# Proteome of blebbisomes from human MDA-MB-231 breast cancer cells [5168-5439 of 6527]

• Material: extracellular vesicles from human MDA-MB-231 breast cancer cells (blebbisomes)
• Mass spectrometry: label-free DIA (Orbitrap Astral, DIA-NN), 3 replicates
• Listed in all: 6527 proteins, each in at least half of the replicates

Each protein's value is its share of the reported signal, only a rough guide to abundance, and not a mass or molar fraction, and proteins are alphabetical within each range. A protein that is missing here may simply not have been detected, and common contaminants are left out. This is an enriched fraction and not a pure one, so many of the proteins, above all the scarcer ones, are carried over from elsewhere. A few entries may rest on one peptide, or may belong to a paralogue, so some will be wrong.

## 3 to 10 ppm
ABTB2 (Ankyrin repeat and BTB/POZ domain-containing protein 2); ACAD10 (Acyl-CoA dehydrogenase family member 10); ADAT3 (Probable inactive tRNA-specific adenosine deaminase-like protein 3); ADIPOR2 (Adiponectin receptor protein 2): known location: cell membrane; AKT1S1 (Proline-rich AKT1 substrate 1): known location: cytoplasm and cytosol; ALAS1 (5-aminolevulinate synthase, non-specific, mitochondrial): known location: mitochondrion; AMIGO1 (Amphoterin-induced protein 1): known location: cell membrane and perikaryon; ANK1 (Ankyrin-1): known location: cytoplasm and cytoskeleton; ANKRD13A (Ankyrin repeat domain-containing protein 13A): known location: cell membrane and late endosome.
ANKZF1 (tRNA endonuclease ANKZF1): known location: cytoplasm; ANOS1 (Anosmin-1): known location: cell membrane and secreted; AP5B1 (AP-5 complex subunit beta-1); APH1B (Gamma-secretase subunit APH-1B): known location: membrane; APIP (Methylthioribulose-1-phosphate dehydratase): known location: cytoplasm; AREG (Amphiregulin): known location: membrane; ARHGEF6 (Rho guanine nucleotide exchange factor 6): known location: cell projection and lamellipodium; ASCC1 (Activating signal cointegrator 1 complex subunit 1): known location: nucleus; ATXN2L (Ataxin-2-like protein): known location: membrane and cytoplasm.
ATXN7L3B (Ataxin-7-like protein 3B): known location: cytoplasm; BACC1 (BPTF-associated chromatin complex component 1): known location: nucleus; BIRC5 (Baculoviral IAP repeat-containing protein 5): known location: cytoplasm and nucleus; BMS1 (Ribosome biogenesis protein BMS1 homolog): known location: nucleus and nucleolus; BPGM (Bisphosphoglycerate mutase); BRCC3 (Lys-63-specific deubiquitinase BRCC36): known location: nucleus and cytoplasm; C2orf69 (Mitochondrial protein C2orf69): known location: mitochondrion; CCAR1 (Cell division cycle and apoptosis regulator protein 1): known location: cytoplasm and perinuclear region; CCDC124 (Coiled-coil domain-containing protein 124): known location: cytoplasm and cytoskeleton.
CCDC25 (Coiled-coil domain-containing protein 25): known location: cell membrane and endomembrane system; CCDC50 (Coiled-coil domain-containing protein 50): known location: cytoplasm; CCM2 (Cerebral cavernous malformations 2 protein): known location: cytoplasm; CCNDBP1 (Cyclin-D1-binding protein 1): known location: cytoplasm and nucleus; CDAN1 (Codanin-1): known location: cytoplasm and nucleus; CDC25C (M-phase inducer phosphatase 3): known location: nucleus; CDC42EP2 (Cdc42 effector protein 2): known location: endomembrane system and cytoplasm; CDH11 (Cadherin-11): known location: cell membrane; CEP350 (Centrosome-associated protein 350): known location: cytoplasm and cytoskeleton.
CEP44 (Centrosomal protein of 44 kDa): known location: cytoplasm and cytoskeleton; CHD2 (Chromodomain-helicase-DNA-binding protein 2): known location: nucleus; CHORDC1 (Cysteine and histidine-rich domain-containing protein 1); CHRNB1 (Acetylcholine receptor subunit beta): known location: postsynaptic cell membrane and cell membrane; CIAO3 (Cytosolic iron-sulfur assembly component 3); CLCN5 (H(+)/Cl(-) exchange transporter 5): known location: Golgi and endosome membrane; CLCN6 (H(+)/Cl(-) exchange transporter 6): known location: late endosome membrane; CLN8 (Protein CLN8): known location: endoplasmic reticulum; CMAS (N-acylneuraminate cytidylyltransferase): known location: nucleus.
CNOT3 (CCR4-NOT transcription complex subunit 3): known location: cytoplasm and nucleus; CNPY4 (Protein canopy homolog 4): known location: secreted; COG5 (Conserved oligomeric Golgi complex subunit 5): known location: cytoplasm and cytosol; CPPED1 (Serine/threonine-protein phosphatase CPPED1): known location: cytoplasm; CRLS1 (Cardiolipin synthase (CMP-forming)): known location: mitochondrion; CRNKL1 (Crooked neck-like protein 1): known location: nucleus; CRYBG1 (Beta/gamma crystallin domain-containing protein 1); CSGALNACT2 (Chondroitin sulfate N-acetylgalactosaminyltransferase 2): known location: Golgi; CWF19L1 (CWF19-like protein 1).
CYB5R4 (Cytochrome b5 reductase 4): known location: endoplasmic reticulum; CYTH2 (Cytohesin-2): known location: cell membrane and cytoplasm; DCAF1 (DDB1- and CUL4-associated factor 1): known location: cytoplasm and nucleus; DCAF13 (DDB1- and CUL4-associated factor 13): known location: nucleus and nucleolus; DCTN5 (Dynactin subunit 5): known location: cytoplasm and cytoskeleton; DDX59 (Probable ATP-dependent RNA helicase DDX59): known location: cytoplasm and nucleus; DENND11 (DENN domain-containing protein 11); DHX16 (Pre-mRNA-splicing factor ATP-dependent RNA helicase DHX16): known location: nucleus and nucleoplasm; DHX8 (ATP-dependent RNA helicase DHX8): known location: nucleus.
DIPK1A (Divergent protein kinase domain 1A): known location: endoplasmic reticulum; DNAJB2 (DnaJ homolog subfamily B member 2): known location: cytoplasm and nucleus; DOHH (Deoxyhypusine hydroxylase); DPH2 (2-(3-amino-3-carboxypropyl)histidine synthase subunit 2); DPP4 (Dipeptidyl peptidase 4): known location: secreted and cell membrane; DPYD (Dihydropyrimidine dehydrogenase [NADP(+)]): known location: cytoplasm; EED (Polycomb protein EED): known location: nucleus and chromosome; EIF1AD (Probable RNA-binding protein EIF1AD): known location: nucleus; EIF2AK3 (Eukaryotic translation initiation factor 2-alpha kinase 3): known location: endoplasmic reticulum.
ENTPD5 (Nucleoside diphosphate phosphatase ENTPD5): known location: endoplasmic reticulum and secreted; EPB41L1 (Band 4.1-like protein 1): known location: cytoplasm and cytoskeleton; EVI5L (EVI5-like protein); F2RL1 (Proteinase-activated receptor 2): known location: cell membrane; FADS3 (Fatty acid desaturase 3): known location: endoplasmic reticulum; FAM171A2 (Protein FAM171A2): known location: membrane; FAM83G (Protein FAM83G): known location: cytoplasm and cytosol; FARP2 (FERM, ARHGEF and pleckstrin domain-containing protein 2); FBXL12 (F-box/LRR-repeat protein 12).
FBXL8 (F-box/LRR-repeat protein 8); FCHSD1 (F-BAR and double SH3 domains protein 1): known location: cytoplasm and perikaryon; FHIT (Bis(5'-adenosyl)-triphosphatase): known location: cytoplasm and mitochondrion; FLVCR2 (Choline/ethanolamine transporter FLVCR2): known location: cell membrane and mitochondrion; FST (Follistatin): known location: secreted and nucleus; G3BP2 (Ras GTPase-activating protein-binding protein 2): known location: cytoplasm and stress granule; GAK (Cyclin-G-associated kinase): known location: cytoplasm and perinuclear region; GALNT11 (Polypeptide N-acetylgalactosaminyltransferase 11): known location: Golgi; GATD1 (Glutamine amidotransferase-like class 1 domain-containing protein 1): known location: secreted and early endosome.
GCNT1 (Beta-1,3-galactosyl-O-glycosyl-glycoprotein beta-1,6-N-acetylglucosaminyltransferase): known location: Golgi; GDF15 (Growth/differentiation factor 15): known location: secreted; GGA3 (ADP-ribosylation factor-binding protein GGA3): known location: Golgi and endosome membrane; GNL3L (Guanine nucleotide-binding protein-like 3-like protein): known location: nucleus and nucleolus; GPSM1 (G-protein-signaling modulator 1): known location: cytoplasm and cytosol; GTF3C4 (General transcription factor 3C polypeptide 4): known location: nucleus; H2BC12 (Histone H2B type 1-K): known location: nucleus and chromosome; HAS2 (Hyaluronan synthase 2): known location: cell membrane and endoplasmic reticulum; HDAC1 (Histone deacetylase 1): known location: nucleus.
HDAC11 (Histone deacetylase 11): known location: nucleus; HECTD4 (Probable E3 ubiquitin-protein ligase HECTD4): known location: membrane; HIGD2A (HIG1 domain family member 2A, mitochondrial): known location: mitochondrion; HINT3 (Adenosine 5'-monophosphoramidase HINT3): known location: cytoplasm and nucleus; HNRNPLL (Heterogeneous nuclear ribonucleoprotein L-like); HYAL2 (Hyaluronidase-2): known location: cell membrane; IFT172 (Intraflagellar transport protein 172 homolog): known location: cell projection and cilium; IFT74 (Intraflagellar transport protein 74 homolog): known location: cell projection and cilium; IGFBP4 (Insulin-like growth factor-binding protein 4): known location: secreted.
IL27RA (Interleukin-27 receptor subunit alpha): known location: membrane; ILDR2 (Immunoglobulin-like domain-containing receptor 2): known location: endoplasmic reticulum and cell junction; INTS7 (Integrator complex subunit 7): known location: nucleus and chromosome; JAG1 (Protein jagged-1): known location: membrane and cell membrane; KDELR1 (ER lumen protein-retaining receptor 1): known location: Golgi and cytoplasmic vesicle; KDM1A (Lysine-specific histone demethylase 1A): known location: nucleus and chromosome; KIF13A (Kinesin-like protein KIF13A): known location: cytoplasm and cytoskeleton; KIF22 (Kinesin-like protein KIF22): known location: nucleus and cytoplasm; KLHL22 (Kelch-like protein 22): known location: cytoplasm and cytosol.
LATS2 (Serine/threonine-protein kinase LATS2): known location: cytoplasm and cytoskeleton; LDLRAP1 (Low density lipoprotein receptor adapter protein 1): known location: cytoplasm; LEO1 (RNA polymerase-associated protein LEO1): known location: nucleus; LEPROTL1 (Leptin receptor overlapping transcript-like 1): known location: membrane; LHPP (Phospholysine phosphohistidine inorganic pyrophosphate phosphatase): known location: cytoplasm and nucleus; LIMCH1 (LIM and calponin homology domains-containing protein 1): known location: cytoplasm and cytoskeleton; LIMD1 (LIM domain-containing protein 1): known location: cytoplasm and nucleus; LMBRD2 (G-protein coupled receptor-associated protein LMBRD2): known location: cell membrane; LONP2 (Lon protease homolog 2, peroxisomal): known location: peroxisome.
LPXN (Leupaxin): known location: cytoplasm and cell junction; LXN (Latexin): known location: cytoplasm; LYAR (Cell growth-regulating nucleolar protein): known location: nucleus and nucleolus; MAMDC2 (MAM domain-containing protein 2): known location: secreted and extracellular space; MARCHF8 (E3 ubiquitin-protein ligase MARCHF8): known location: Golgi and endoplasmic reticulum; MCFD2 (Multiple coagulation factor deficiency protein 2): known location: endoplasmic reticulum and Golgi; MDFIC (MyoD family inhibitor domain-containing protein): known location: nucleus and nucleolus; MDN1 (Midasin): known location: nucleus and nucleolus; MED24 (Mediator of RNA polymerase II transcription subunit 24): known location: nucleus.
METTL15 (12S rRNA N(4)-cytidine methyltransferase METTL15): known location: mitochondrion; METTL2B (tRNA N(3)-cytidine methyltransferase METTL2B): known location: cytoplasm; MFN2 (Mitofusin-2): known location: mitochondrion; MFSD6 (Major facilitator superfamily domain-containing protein 6): known location: membrane; MICALL1 (MICAL-like protein 1): known location: recycling endosome membrane and late endosome membrane; MINDY1 (Ubiquitin carboxyl-terminal hydrolase MINDY-1); MINDY3 (Ubiquitin carboxyl-terminal hydrolase MINDY-3): known location: nucleus; MIX23 (Protein MIX23); MLF1 (Myeloid leukemia factor 1): known location: cytoplasm and nucleus.
MMAA (Methylmalonic aciduria type A protein, mitochondrial): known location: mitochondrion and cytoplasm; MMP24OS (Protein MMP24OS); MOCOS (Molybdenum cofactor sulfurase); MORF4L1 (Mortality factor 4-like protein 1): known location: nucleus; MPP1 (55 kDa erythrocyte membrane protein): known location: cell membrane and cell projection; MPRIP (Myosin phosphatase Rho-interacting protein): known location: cytoplasm and cytoskeleton; MREG (Melanoregulin): known location: apical cell membrane and melanosome membrane; MTRR (Methionine synthase reductase): known location: cytoplasm; MVB12B (Multivesicular body subunit 12B): known location: endosome and late endosome membrane.
MYL6B (Myosin light chain 6B); MYO10 (Unconventional myosin-X): known location: cytoplasm and cytosol; NAV3 (Neuron navigator 3): known location: nucleus; NCAPD3 (Condensin-2 complex subunit D3): known location: nucleus; NECTIN1 (Nectin-1): known location: cell membrane and cell junction; NFAT5 (Nuclear factor of activated T-cells 5): known location: nucleus and cytoplasm; NGLY1 (Peptide-N(4)-(N-acetyl-beta-glucosaminyl)asparagine amidase): known location: cytoplasm; NIPA1 (Magnesium transporter NIPA1): known location: cell membrane and early endosome; NMRAL1 (NmrA-like family domain-containing protein 1): known location: cytoplasm and perinuclear region.
NOLC1 (Nucleolar and coiled-body phosphoprotein 1): known location: nucleus and nucleolus; NUDT6 (Nucleoside diphosphate-linked moiety X motif 6): known location: cytoplasm and nucleus; OCC1 (Overexpressed in colon carcinoma 1 protein); OTUD6B (Deubiquitinase OTUD6B); P4HTM (Transmembrane prolyl 4-hydroxylase): known location: endoplasmic reticulum; PAIP2 (Polyadenylate-binding protein-interacting protein 2): known location: cytoplasm; PANK3 (Pantothenate kinase 3): known location: cytoplasm; PAXBP1 (PAX3- and PAX7-binding protein 1): known location: nucleus; PCSK9 (Proprotein convertase subtilisin/kexin type 9): known location: cytoplasm and secreted.
PDCD2 (Programmed cell death protein 2): known location: nucleus; PEX13 (Peroxisomal membrane protein PEX13): known location: peroxisome; PGGT1B (Geranylgeranyl transferase type-1 subunit beta); PIGQ (Phosphatidylinositol N-acetylglucosaminyltransferase subunit Q): known location: membrane; PIK3R1 (Phosphatidylinositol 3-kinase regulatory subunit alpha); PIP5K1C (Phosphatidylinositol 4-phosphate 5-kinase type-1 gamma): known location: cell membrane and endomembrane system; PKP1 (Plakophilin-1): known location: cell junction and desmosome; PLCXD1 (PI-PLC X domain-containing protein 1): known location: cytoplasm; PLEKHA6 (Pleckstrin homology domain-containing family A member 6).
PLEKHO2 (Pleckstrin homology domain-containing family O member 2); POF1B (Protein POF1B): known location: cell junction and tight junction; POLR2J (DNA-directed RNA polymerase II subunit RPB11-a): known location: nucleus; POLR3A (DNA-directed RNA polymerase III subunit RPC1): known location: nucleus and cytoplasm; PPP1R21 (Protein phosphatase 1 regulatory subunit 21): known location: early endosome; PPP6R2 (Serine/threonine-protein phosphatase 6 regulatory subunit 2): known location: cytoplasm; PRKAB1 (5'-AMP-activated protein kinase subunit beta-1); PRKAR1B (cAMP-dependent protein kinase type I-beta regulatory subunit): known location: cell membrane; PRKD2 (Serine/threonine-protein kinase D2): known location: cytoplasm and cell membrane.
PRUNE1 (Exopolyphosphatase PRUNE1): known location: cytoplasm and nucleus; PSD3 (PH and SEC7 domain-containing protein 3): known location: cell membrane and cell projection; PSENEN (Gamma-secretase subunit PEN-2): known location: endoplasmic reticulum and Golgi; PTGS2 (Prostaglandin G/H synthase 2): known location: microsome membrane and endoplasmic reticulum; PTPN2 (Tyrosine-protein phosphatase non-receptor type 2): known location: endoplasmic reticulum and nucleus; RAB28 (Ras-related protein Rab-28): known location: cell membrane and cytoplasm; RAB31 (Ras-related protein Rab-31): known location: Golgi and early endosome; RAB38 (Ras-related protein Rab-38): known location: cell membrane and melanosome; RAP2C (Ras-related protein Rap-2c): known location: cytoplasm and recycling endosome membrane.
RB1CC1 (RB1-inducible coiled-coil protein 1): known location: nucleus and cytoplasm; RBM42 (RNA-binding protein 42): known location: nucleus and cytoplasm; RBM5 (RNA-binding protein 5): known location: nucleus; RELCH (RAB11-binding protein RELCH): known location: recycling endosome and Golgi; RHPN2 (Rhophilin-2): known location: cytoplasm and perinuclear region; RIOK2 (Serine/threonine-protein kinase RIO2): known location: cytoplasm; RNF144B (E3 ubiquitin-protein ligase RNF144B): known location: mitochondrion and cytoplasm; RPA2 (Replication protein A 32 kDa subunit): known location: nucleus and pml body; RSF1 (Remodeling and spacing factor 1): known location: nucleus.
SAMD9 (Sterile alpha motif domain-containing protein 9): known location: cytoplasm; SAV1 (Protein salvador homolog 1): known location: nucleus and cytoplasm; SEC14L2 (SEC14-like protein 2): known location: cytoplasm and nucleus; SERINC5 (Serine incorporator 5): known location: cell membrane and cytoplasm; SEZ6L2 (Seizure 6-like protein 2): known location: cell membrane and endoplasmic reticulum; SHARPIN (Sharpin): known location: cytoplasm and cytosol; SLC2A13 (Proton myo-inositol cotransporter): known location: cell membrane; SLC35E1 (Solute carrier family 35 member E1): known location: membrane; SLC35E2B (Solute carrier family 35 member E2B): known location: membrane.
SLC35F5 (Solute carrier family 35 member F5): known location: membrane; SMARCE1 (SWI/SNF-related matrix-associated actin-dependent regulator of chromatin subfamily E member 1): known location: nucleus; SMG5 (Nonsense-mediated mRNA decay factor SMG5): known location: cytoplasm and nucleus; SMIM10L1 (Small integral membrane protein 10-like protein 1); SMTN (Smoothelin): known location: cytoplasm and cytoskeleton; SNRPC (U1 small nuclear ribonucleoprotein C): known location: nucleus; SNX15 (Sorting nexin-15): known location: cytoplasm and membrane; SOWAHC (Ankyrin repeat domain-containing protein SOWAHC); SPOUT1 (28S rRNA (uridine-N(3))-methyltransferase): known location: cytoplasm and cytoskeleton.
SPTBN2 (Spectrin beta chain, non-erythrocytic 2): known location: cytoplasm and cytoskeleton; SRPX (Sushi repeat-containing protein SRPX): known location: cell surface; SRSF11 (Serine/arginine-rich splicing factor 11): known location: nucleus; SSNA1 (Microtubule nucleation factor SSNA1): known location: nucleus and cytoplasm; STEAP2 (Metalloreductase STEAP2): known location: endosome membrane and cell membrane; STXBP5 (Syntaxin-binding protein 5): known location: cytoplasm and cell membrane; SUMF1 (Formylglycine-generating enzyme): known location: endoplasmic reticulum; TBC1D22B (TBC1 domain family member 22B); TBC1D7 (TBC1 domain family member 7): known location: lysosome and cytoplasmic vesicle.
TBL1XR1 (F-box-like/WD repeat-containing protein TBL1XR1): known location: nucleus; TBXA2R (Thromboxane A2 receptor): known location: cell membrane; TBXAS1 (Thromboxane-A synthase): known location: endoplasmic reticulum; TCEA1 (Transcription elongation factor A protein 1): known location: nucleus; THSD4 (Thrombospondin type-1 domain-containing protein 4): known location: secreted and extracellular space; TM7SF2 (Delta(14)-sterol reductase TM7SF2): known location: microsome membrane and endoplasmic reticulum; TMCO3 (Transmembrane and coiled-coil domain-containing protein 3): known location: membrane; TMEM101 (Transmembrane protein 101): known location: membrane; TMEM18 (Transmembrane protein 18): known location: cytoplasm and nucleus.
TMEM201 (Transmembrane protein 201): known location: nucleus and cytoplasm; TNFAIP1 (BTB/POZ domain-containing adapter for CUL3-mediated RhoA degradation protein 2): known location: cytoplasm and nucleus; TNFAIP8L1 (Tumor necrosis factor alpha-induced protein 8-like protein 1): known location: cytoplasm; TOE1 (Target of EGR1 protein 1): known location: nucleus and nucleolus; TOMM20 (Mitochondrial import receptor subunit TOM20 homolog): known location: mitochondrion; TPST2 (Protein-tyrosine sulfotransferase 2): known location: Golgi; TRAF7 (E3 ubiquitin-protein ligase TRAF7): known location: cytoplasmic vesicle and cytoplasm; TRAPPC10 (Trafficking protein particle complex subunit 10): known location: Golgi; TTPAL (Alpha-tocopherol transfer protein-like).
UBAC1 (Ubiquitin-associated domain-containing protein 1): known location: cytoplasm; UBE2J2 (Ubiquitin-conjugating enzyme E2 J2): known location: endoplasmic reticulum; UBQLN2 (Ubiquilin-2): known location: cytoplasm and nucleus; UHRF1 (E3 ubiquitin-protein ligase UHRF1): known location: nucleus; UST (Uronyl 2-sulfotransferase): known location: Golgi; VIRMA (Protein virilizer homolog): known location: nucleus and nucleoplasm; VPS8 (Vacuolar protein sorting-associated protein 8 homolog): known location: early endosome; WDR47 (WD repeat-containing protein 47): known location: cytoplasm and cytoskeleton; WDR7 (WD repeat-containing protein 7).
WDR74 (WD repeat-containing protein 74): known location: nucleus and nucleolus; WTAP (Pre-mRNA-splicing regulator WTAP): known location: nucleus and nucleoplasm; WWP1 (NEDD4-like E3 ubiquitin-protein ligase WWP1): known location: cytoplasm and cell membrane; ZBTB8OS (Protein archease); ZC3H7A (Zinc finger CCCH domain-containing protein 7A): known location: nucleus; ZCCHC3 (Zinc finger CCHC domain-containing protein 3): known location: cytoplasm; ZFYVE21 (Zinc finger FYVE domain-containing protein 21): known location: cell junction and focal adhesion; ZFYVE26 (Zinc finger FYVE domain-containing protein 26): known location: cytoplasm and cytoskeleton; ZFYVE27 (Protrudin): known location: recycling endosome membrane and endoplasmic reticulum.
ZMYM1 (Zinc finger MYM-type protein 1): known location: nucleus; ZNF185 (Zinc finger protein 185): known location: cytoplasm and cytoskeleton.